**Drosophila melanogaster rin AT27578p**

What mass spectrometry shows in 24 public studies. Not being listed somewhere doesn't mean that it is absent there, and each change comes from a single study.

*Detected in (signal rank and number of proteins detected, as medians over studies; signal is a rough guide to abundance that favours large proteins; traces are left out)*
* testis; no. 96 of 5700 (1 study)
* S2R+ cells; no. 410 of 4200 (1 study)
* S2 cells; no. 270 of 1400 (1 study)
* S2 cells (Drosophila melanogaster with Cricket paralysis virus); no. 280 of 1400 (1 study)
* embryo; no. 380 of 1600 (1 study)
* prepupa; no. 1100 of 6900 (1 study)
* head; no. 1100 of 5300 (3 studies, 880 to 1700)
* whole body; no. 1100 of 4900 (2 studies, 480 to 1700)
* larva; no. 1200 of 5100 (2 studies, 1000 to 1400)
* flight muscle; no. 870 of 2200 (1 study)
* midgut; no. 850 of 1900 (2 studies, 680 to 1000)
* male accessory gland; no. 790 of 1500 (1 study)

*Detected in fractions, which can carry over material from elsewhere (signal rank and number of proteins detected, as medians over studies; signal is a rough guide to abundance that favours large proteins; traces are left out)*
* embryo, nucleus; no. 120 of 3600 (1 study)
* L2-4 cells, chromatin; no. 150 of 3400 (1 study)
* L2-4 cells, soluble nuclear extract; no. 310 of 3800 (1 study)
* S2 cells, lipid droplets; no. 400 of 4100 (1 study)
* Kc167 cells, nucleus; no. 390 of 3600 (1 study)
* L2-4 cells, final pellet; no. 540 of 3300 (1 study)
* L2-4 cells, membranes; no. 600 of 3900 (1 study)
* L2-4 cells, cytoplasm; no. 580 of 3300 (1 study)
* brain, mitochondria; no. 550 of 2000 (1 study)

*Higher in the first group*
* P. entomophila infection (16 h) vs uninfected — dissected guts of adult female Drosophila melanogaster — 1.5× (n=5)

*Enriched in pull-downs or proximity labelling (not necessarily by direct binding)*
* NTAP-Ph pull-down vs mock pull-down — anti-protein A pull-downs from cryo-milled Drosophila melanogaster embryos — 2× (n=3)
* anti-BRP immunoprecipitation vs IgG control — immunoprecipitates from synaptosome preparations of adult Drosophila melanogaster heads — 17× (n=4)
* Vasa-GFP pull-down vs GFP alone — anti-GFP pull-downs from ovaries of transgenic Drosophila melanogaster flies — 49× (n=3)
* SmD3::HA pull-down vs no-tag control — anti-HA pull-downs from wing imaginal discs of third-instar Drosophila melanogaster larvae — 13× (n=4)